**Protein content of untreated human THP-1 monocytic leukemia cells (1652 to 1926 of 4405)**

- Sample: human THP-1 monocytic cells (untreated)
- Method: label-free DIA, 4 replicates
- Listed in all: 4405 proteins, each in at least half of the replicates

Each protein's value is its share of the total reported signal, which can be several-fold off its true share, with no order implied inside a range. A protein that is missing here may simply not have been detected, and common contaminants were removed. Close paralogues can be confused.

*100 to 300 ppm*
ACP1 (Low molecular weight phosphotyrosine protein phosphatase) [P24666]; AGMAT (Guanidino acid hydrolase, mitochondrial) [Q9BSE5]; AP2S1 (AP-2 complex subunit sigma) [P53680]; ARID1A (AT-rich interactive domain-containing protein 1A) [O14497]; ATG7 (Ubiquitin-like modifier-activating enzyme ATG7) [O95352]; BCKDK (Branched-chain alpha-ketoacid dehydrogenase kinase) [O14874]; CCDC9 (Coiled-coil domain-containing protein 9) [Q9Y3X0]; CHD7 (Chromodomain-helicase-DNA-binding protein 7) [Q9P2D1]; CNOT3 (CCR4-NOT transcription complex subunit 3) [O75175].
DERPC (Decreased expression in renal and prostate cancer protein) [P0CG12]; DNASE2 (Deoxyribonuclease-2-alpha) [O00115]; EIF3L (Eukaryotic translation initiation factor 3 subunit L) [Q9Y262]; EIF4EBP1 (Eukaryotic translation initiation factor 4E-binding protein 1) [Q13541]; EIF4H (Eukaryotic translation initiation factor 4H) [Q15056]; FAR2 (Fatty acyl-CoA reductase 2) [Q96K12]; GNL1 (Guanine nucleotide-binding protein-like 1) [P36915]; HNRNPL (Heterogeneous nuclear ribonucleoprotein L) [P14866]; HPCAL1 (Hippocalcin-like protein 1) [P37235].
ITGA4 (Integrin alpha-4) [P13612]; KCNAB2 (Voltage-gated potassium channel subunit beta-2) [Q13303]; KIF2A (Kinesin-like protein KIF2A) [O00139]; KLC1 (Kinesin light chain 1) [Q07866]; LYPLAL1 (Lysophospholipase-like protein 1) [Q5VWZ2]; MED15 (Mediator of RNA polymerase II transcription subunit 15) [Q96RN5]; MRPL37 (Large ribosomal subunit protein mL37) [Q9BZE1]; MRPS9 (Small ribosomal subunit protein uS9m) [P82933]; NUDT18 (8-oxo-dGDP phosphatase NUDT18) [Q6ZVK8].
PKN2 (Serine/threonine-protein kinase N2) [Q16513]; POLR1C (DNA-directed RNA polymerases I and III subunit RPAC1) [O15160]; PPP1R12A (Protein phosphatase 1 regulatory subunit 12A) [O14974]; RAB4A (Ras-related protein Rab-4A) [P20338]; SARS2 (Serine--tRNA ligase, mitochondrial) [Q9NP81]; SEC61A1 (Protein transport protein Sec61 subunit alpha isoform 1) [P61619]; TES (Testin) [Q9UGI8]; USP8 (Ubiquitin carboxyl-terminal hydrolase 8) [P40818]; VANGL1 (Vang-like protein 1) [Q8TAA9].
WBP11 (WW domain-binding protein 11) [Q9Y2W2]; ZNF629 (Zinc finger protein 629) [Q9UEG4].

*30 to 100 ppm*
ABCD3 (ATP-binding cassette sub-family D member 3) [P28288]; ABHD14B (Putative protein-lysine deacylase ABHD14B) [Q96IU4]; ACSL3 (Fatty acid CoA ligase Acsl3) [O95573]; AFTPH (Aftiphilin) [Q6ULP2]; AGPAT5 (1-acyl-sn-glycerol-3-phosphate acyltransferase epsilon) [Q9NUQ2]; ALDH4A1 (Delta-1-pyrroline-5-carboxylate dehydrogenase, mitochondrial) [P30038]; ANAPC4 (Anaphase-promoting complex subunit 4) [Q9UJX5]; ANXA3 (Annexin A3) [P12429]; AP1B1 (AP-1 complex subunit beta-1) [Q10567]; APEH (Acylamino-acid-releasing enzyme) [P13798]; AQR (RNA helicase aquarius) [O60306]; ARHGAP30 (Rho GTPase-activating protein 30) [Q7Z6I6]; ARHGEF6 (Rho guanine nucleotide exchange factor 6) [Q15052]; ARIH2 (E3 ubiquitin-protein ligase ARIH2) [O95376]; ARMC6 (Armadillo repeat-containing protein 6) [Q6NXE6]; ARSB (Arylsulfatase B) [P15848]; ASF1B (Histone chaperone ASF1B) [Q9NVP2]; ATXN10 (Ataxin-10) [Q9UBB4]; BCAS2 (Pre-mRNA-splicing factor SPF27) [O75934]; BCKDHA (2-oxoisovalerate dehydrogenase subunit alpha, mitochondrial) [P12694]; BDH2 (Dehydrogenase/reductase SDR family member 6) [Q9BUT1].
BID (BH3-interacting domain death agonist) [P55957]; BYSL (Bystin) [Q13895]; C2CD5 (C2 domain-containing protein 5) [Q86YS7]; C2orf49 (Ashwin) [Q9BVC5]; CAMSAP1 (Calmodulin-regulated spectrin-associated protein 1) [Q5T5Y3]; CBFB (Core-binding factor subunit beta) [Q13951]; CCAR1 (Cell division cycle and apoptosis regulator protein 1) [Q8IX12]; CCDC88A (Girdin) [Q3V6T2]; CDK11B (Cyclin-dependent kinase 11B) [P21127]; CDKN2AIPNL (CDKN2AIP N-terminal-like protein) [Q96HQ2]; CEBPA (CCAAT/enhancer-binding protein alpha) [P49715]; CELF2 (CUGBP Elav-like family member 2) [O95319]; CENPF (Centromere protein F) [P49454]; CHAF1B (Chromatin assembly factor 1 subunit B) [Q13112]; CHST13 (Carbohydrate sulfotransferase 13) [Q8NET6]; CLK3 (Dual specificity protein kinase CLK3) [P49761]; CLNS1A (Methylosome subunit pICln) [P54105]; CLPP (ATP-dependent Clp protease proteolytic subunit, mitochondrial) [Q16740]; CLTB (Clathrin light chain B) [P09497]; COASY (Bifunctional coenzyme A synthase) [Q13057]; COG4 (Conserved oligomeric Golgi complex subunit 4) [Q9H9E3].
COPE (Coatomer subunit epsilon) [O14579]; COX5B (Cytochrome c oxidase subunit 5B, mitochondrial) [P10606]; CPD (Carboxypeptidase D) [O75976]; CPT1A (Carnitine O-palmitoyltransferase 1, liver isoform) [P50416]; CRABP1 (Cellular retinoic acid-binding protein 1) [P29762]; CSTF1 (Cleavage stimulation factor subunit 1) [Q05048]; CUL2 (Cullin-2) [Q13617]; CUL4A (Cullin-4A) [Q13619]; CYP51A1 (Lanosterol 14-alpha demethylase) [Q16850]; DAGLB (Diacylglycerol lipase-beta) [Q8NCG7]; DDX10 (Probable ATP-dependent RNA helicase DDX10) [Q13206]; DENND4B (DENN domain-containing protein 4B) [O75064]; DENND4C (DENN domain-containing protein 4C) [Q5VZ89]; DEPDC5 (GATOR1 complex protein DEPDC5) [O75140]; DFFA (DNA fragmentation factor subunit alpha) [O00273]; DHODH (Dihydroorotate dehydrogenase (quinone), mitochondrial) [Q02127]; DIAPH3 (Protein diaphanous homolog 3) [Q9NSV4]; DPP9 (Dipeptidyl peptidase 9) [Q86TI2]; DUSP23 (Dual specificity protein phosphatase 23) [Q9BVJ7]; EHMT2 (Histone-lysine N-methyltransferase EHMT2) [Q96KQ7]; EIF2B5 (Translation initiation factor eIF2B subunit epsilon) [Q13144].
EIF2S3/EIF2S3B (Eukaryotic translation initiation factor 2 subunit 3) [P41091]; EIF3H (Eukaryotic translation initiation factor 3 subunit H) [O15372]; ELF1 (ETS-related transcription factor Elf-1) [P32519]; EMC1 (ER membrane protein complex subunit 1) [Q8N766]; EMC10 (ER membrane protein complex subunit 10) [Q5UCC4]; EML3 (Echinoderm microtubule-associated protein-like 3) [Q32P44]; ENG (Endoglin) [P17813]; ERC1 (ELKS/Rab6-interacting/CAST family member 1) [Q8IUD2]; ETFA (Electron transfer flavoprotein subunit alpha, mitochondrial) [P13804]; ETV6 (Transcription factor ETV6) [P41212]; EXOC1 (Exocyst complex component 1) [Q9NV70]; EXOSC2 (Exosome complex component RRP4) [Q13868]; EXOSC6 (Exosome complex component MTR3) [Q5RKV6]; FDXR (NADPH:adrenodoxin oxidoreductase, mitochondrial) [P22570]; FKBP5 (Peptidyl-prolyl cis-trans isomerase FKBP5) [Q13451]; FOXK1 (Forkhead box protein K1) [P85037]; GATAD2A (Transcriptional repressor p66-alpha) [Q86YP4]; GATB (Glutamyl-tRNA(Gln) amidotransferase subunit B, mitochondrial) [O75879]; GEMIN4 (Gem-associated protein 4) [P57678]; GEMIN5 (Gem-associated protein 5) [Q8TEQ6]; GMEB1 (Glucocorticoid modulatory element-binding protein 1) [Q9Y692].
GNAS (Guanine nucleotide-binding protein G(s) subunit alpha isoforms XLas) [Q5JWF2]; GNPDA1 (Glucosamine-6-phosphate deaminase 1) [P46926]; GRIPAP1 (GRIP1-associated protein 1) [Q4V328]; GTF2B (Transcription initiation factor IIB) [Q00403]; GTF2F1 (General transcription factor IIF subunit 1) [P35269]; GTF3C4 (General transcription factor 3C polypeptide 4) [Q9UKN8]; GTPBP4 (GTP-binding protein 4) [Q9BZE4]; H6PD (GDH/6PGL endoplasmic bifunctional protein) [O95479]; HBS1L (HBS1-like protein) [Q9Y450]; HDHD5 (Haloacid dehalogenase-like hydrolase domain-containing 5) [Q9BXW7]; HEATR3 (HEAT repeat-containing protein 3) [Q7Z4Q2]; HERC3 (Probable E3 ubiquitin-protein ligase HERC3) [Q15034]; HMOX2 (Heme oxygenase 2) [P30519]; HTRA2 (Serine protease HTRA2, mitochondrial) [O43464]; IDE (Insulin-degrading enzyme) [P14735]; INO80 (Chromatin-remodeling ATPase INO80) [Q9ULG1]; INTS4 (Integrator complex subunit 4) [Q96HW7]; ITPRID2 (Protein ITPRID2) [P28290]; ITSN2 (Intersectin-2) [Q9NZM3]; IVD (Isovaleryl-CoA dehydrogenase, mitochondrial) [P26440]; KANSL2 (KAT8 regulatory NSL complex subunit 2) [Q9H9L4].
KDM4A (Lysine-specific demethylase 4A) [O75164]; KIF11 (Kinesin-like protein KIF11) [P52732]; KIF20B (Kinesin-like protein KIF20B) [Q96Q89]; KRT7 (Keratin, type II cytoskeletal 7) [P08729]; KRT8 (Keratin, type II cytoskeletal 8) [P05787]; LEMD2 (LEM domain-containing protein 2) [Q8NC56]; LIN7A/LIN7C (Protein lin-7 homolog A) [O14910]; LRRC47 (Leucine-rich repeat-containing protein 47) [Q8N1G4]; LZTR1 (Leucine-zipper-like transcriptional regulator 1) [Q8N653]; MAP4K4 (Mitogen-activated protein kinase kinase kinase kinase 4) [O95819]; MBOAT7 (Membrane-bound acylglycerophosphatidylinositol O-acyltransferase MBOAT7) [Q96N66]; METAP2 (Methionine aminopeptidase 2) [P50579]; MGAT2 (Alpha-1,6-mannosyl-glycoprotein 2-beta-N-acetylglucosaminyltransferase) [Q10469]; MLF2 (Myeloid leukemia factor 2) [Q15773]; MLKL (Mixed lineage kinase domain-like protein) [Q8NB16]; MOGS (Mannosyl-oligosaccharide glucosidase) [Q13724]; MRPL39 (Large ribosomal subunit protein mL39) [Q9NYK5]; MSTO1 (Protein misato homolog 1) [Q9BUK6]; MTHFR (Methylenetetrahydrofolate reductase (NADPH)) [P42898]; MX2 (Interferon-induced GTP-binding protein Mx2) [P20592]; MYO1C (Unconventional myosin-Ic) [O00159].
MYO1G (Unconventional myosin-Ig) [B0I1T2]; MYO6 (Unconventional myosin-VI) [Q9UM54]; NAE1 (NEDD8-activating enzyme E1 regulatory subunit) [Q13564]; NAXE (NAD(P)H-hydrate epimerase) [Q8NCW5]; NCAPD2 (Condensin complex subunit 1) [Q15021]; NCOR2 (Nuclear receptor corepressor 2) [Q9Y618]; NEU1 (Sialidase-1) [Q99519]; NGDN (Neuroguidin) [Q8NEJ9]; NHLRC2 (NHL repeat-containing protein 2) [Q8NBF2]; NME1 (Nucleoside diphosphate kinase A) [P15531]; NUFIP2 (FMR1-interacting protein NUFIP2) [Q7Z417]; NUP188 (Nucleoporin NUP188) [Q5SRE5]; NUP37 (Nucleoporin Nup37) [Q8NFH4]; NUP85 (Nuclear pore complex protein Nup85) [Q9BW27]; NXF1 (Nuclear RNA export factor 1) [Q9UBU9]; PAN2 (PAN2-PAN3 deadenylation complex catalytic subunit PAN2) [Q504Q3]; PARVG (Gamma-parvin) [Q9HBI0]; PAXBP1 (PAX3- and PAX7-binding protein 1) [Q9Y5B6]; PBDC1 (Protein PBDC1) [Q9BVG4]; PDE4DIP (Myomegalin) [Q5VU43]; PFAS (Phosphoribosylformylglycinamidine synthase) [O15067].
PIGS (GPI-anchor transamidase component PIGS) [Q96S52]; PIK3CG (Phosphatidylinositol 4,5-bisphosphate 3-kinase catalytic subunit gamma isoform) [P48736]; PLAA (Phospholipase A-2-activating protein) [Q9Y263]; PLBD2 (Putative phospholipase B-like 2) [Q8NHP8]; PLCB2 (1-phosphatidylinositol 4,5-bisphosphate phosphodiesterase beta-2) [Q00722]; PLOD1 (Procollagen-lysine,2-oxoglutarate 5-dioxygenase 1) [Q02809]; PNN (Pinin) [Q9H307]; PNPO (Pyridoxine-5'-phosphate oxidase) [Q9NVS9]; POLR3B (DNA-directed RNA polymerase III subunit RPC2) [Q9NW08]; PPIL3 (Peptidyl-prolyl cis-trans isomerase-like 3) [Q9H2H8]; PPP6R1 (Serine/threonine-protein phosphatase 6 regulatory subunit 1) [Q9UPN7]; PRKAR1A (cAMP-dependent protein kinase type I-alpha regulatory subunit) [P10644]; PSMD3 (26S proteasome non-ATPase regulatory subunit 3) [O43242]; PTBP3 (Polypyrimidine tract-binding protein 3) [O95758]; PTPRJ (Receptor-type tyrosine-protein phosphatase eta) [Q12913]; PUM2 (Pumilio homolog 2) [Q8TB72]; PXK (PX domain-containing protein kinase-like protein) [Q7Z7A4]; Q6ZSR9 (Uncharacterized protein FLJ45252); R3HDM1 (R3H domain-containing protein 1) [Q15032]; RAB31 (Ras-related protein Rab-31) [Q13636]; RAB9A (Ras-related protein Rab-9A) [P51151].
RAD21 (Double-strand-break repair protein rad21 homolog) [O60216]; RANBP1 (Ran-specific GTPase-activating protein) [P43487]; RANBP3 (Ran-binding protein 3) [Q9H6Z4]; RASAL2 (Ras GTPase-activating protein nGAP) [Q9UJF2]; RBM10 (RNA-binding protein 10) [P98175]; RBM39 (RNA-binding protein 39) [Q14498]; RBM6 (RNA-binding protein 6) [P78332]; RC3H1 (Roquin-1) [Q5TC82]; RDX (Radixin) [P35241]; REPS1 (RalBP1-associated Eps domain-containing protein 1) [Q96D71]; RNF214 (RING finger protein 214) [Q8ND24]; RPAP1 (RNA polymerase II-associated protein 1) [Q9BWH6]; RPS6KB2 (Ribosomal protein S6 kinase beta-2) [Q9UBS0]; RUSC1 (AP-4 complex accessory subunit RUSC1) [Q9BVN2]; SCAF11 (Protein SCAF11) [Q99590]; SETD2 (Histone-lysine N-methyltransferase SETD2) [Q9BYW2]; SH3KBP1 (SH3 domain-containing kinase-binding protein 1) [Q96B97]; SLC1A5 (Neutral amino acid transporter B(0)) [Q15758]; SLC25A10 (Mitochondrial dicarboxylate carrier) [Q9UBX3]; SLC41A3 (Solute carrier family 41 member 3) [Q96GZ6]; SLC4A2 (Anion exchange protein 2) [P04920].
SMN1 (Survival motor neuron protein) [Q16637]; SNRNP40 (U5 small nuclear ribonucleoprotein 40 kDa protein) [Q96DI7]; SNRPA (U1 small nuclear ribonucleoprotein A) [P09012]; SNW1 (SNW domain-containing protein 1) [Q13573]; SPAG9 (C-Jun-amino-terminal kinase-interacting protein 4) [O60271]; SRP72 (Signal recognition particle subunit SRP72) [O76094]; SRPRA (Signal recognition particle receptor subunit alpha) [P08240]; SSB (Lupus La protein) [P05455]; ST13 (Hsc70-interacting protein) [P50502]; STXBP3 (Syntaxin-binding protein 3) [O00186]; SUZ12 (Polycomb protein SUZ12) [Q15022]; SYF2 (Pre-mRNA-splicing factor SYF2) [O95926]; SYMPK (Symplekin) [Q92797]; SZT2 (KICSTOR complex protein SZT2) [Q5T011]; TAF4 (Transcription initiation factor TFIID subunit 4) [O00268]; TAP2 (Antigen peptide transporter 2) [Q03519]; THOC6 (THO complex subunit 6) [Q86W42]; TLE1 (Transducin-like enhancer protein 1) [Q04724]; TPCN1 (Two pore channel protein 1) [Q9ULQ1]; TRABD (TraB domain-containing protein) [Q9H4I3]; TRAPPC9 (Trafficking protein particle complex subunit 9) [Q96Q05].
TRIM56 (E3 ubiquitin-protein ligase TRIM56) [Q9BRZ2]; TRIM65 (E3 ubiquitin-protein ligase TRIM65) [Q6PJ69]; TRIP6 (Thyroid receptor-interacting protein 6) [Q15654]; UBAP2 (Ubiquitin-associated protein 2) [Q5T6F2]; UBE4A (Ubiquitin conjugation factor E4 A) [Q14139]; UBQLN2 (Ubiquilin-2) [Q9UHD9]; UBTF (Nucleolar transcription factor 1) [P17480]; UBXN6 (UBX domain-containing protein 6) [Q9BZV1]; UCK2 (Uridine-cytidine kinase 2) [Q9BZX2]; UGDH (UDP-glucose 6-dehydrogenase) [O60701]; VAC14 (Protein VAC14 homolog) [Q08AM6]; VAMP3 (Vesicle-associated membrane protein 3) [Q15836]; VPS4A (Vacuolar protein sorting-associated protein 4A) [Q9UN37]; VPS8 (Vacuolar protein sorting-associated protein 8 homolog) [Q8N3P4]; VWA8 (von Willebrand factor A domain-containing protein 8) [A3KMH1]; WASHC4 (WASH complex subunit 4) [Q2M389]; WDR48 (WD repeat-containing protein 48) [Q8TAF3]; WDR91 (WD repeat-containing protein 91) [A4D1P6]; WHR1 (Winged helix repair factor 1) [P49842]; XRCC1 (DNA repair protein XRCC1) [P18887]; ZEB2 (Zinc finger E-box-binding homeobox 2) [O60315].
ZFYVE26 (Zinc finger FYVE domain-containing protein 26) [Q68DK2]; ZMYM3 (Zinc finger MYM-type protein 3) [Q14202]; ZNF598 (E3 ubiquitin-protein ligase ZNF598) [Q86UK7]; ZNF622 (Cytoplasmic 60S subunit biogenesis factor ZNF622) [Q969S3]; ZNF638 (Zinc finger protein 638) [Q14966]; ZNF646 (Zinc finger protein 646) [O15015].